**Schizosaccharomyces pombe mas5 Mitochondrial protein import protein mas5 [O74752]**

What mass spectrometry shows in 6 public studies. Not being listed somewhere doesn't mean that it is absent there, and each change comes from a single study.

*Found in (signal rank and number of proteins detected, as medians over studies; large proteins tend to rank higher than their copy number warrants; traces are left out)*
• cultured cells: rank 240 of 1800 (4 studies, 150 to 350)

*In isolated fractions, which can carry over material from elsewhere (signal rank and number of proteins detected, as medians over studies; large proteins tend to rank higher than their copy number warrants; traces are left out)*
• cultured cells, culture medium: rank 140 of 2800 (1 study)

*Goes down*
• phosphate-free medium for 8 h vs before starvation — Schizosaccharomyces pombe whole-cell lysates — 1.5x
• phosphate-free medium for 12 h vs before starvation — Schizosaccharomyces pombe whole-cell lysates — 1.7x
• phosphate-free medium for 24 h vs before starvation — Schizosaccharomyces pombe whole-cell lysates — 2.1x
• phosphate starvation for 12 h vs phosphate-replete medium — culture medium of Schizosaccharomyces pombe cells grown in defined synthetic medium for 12 h — 1.8x (n=3)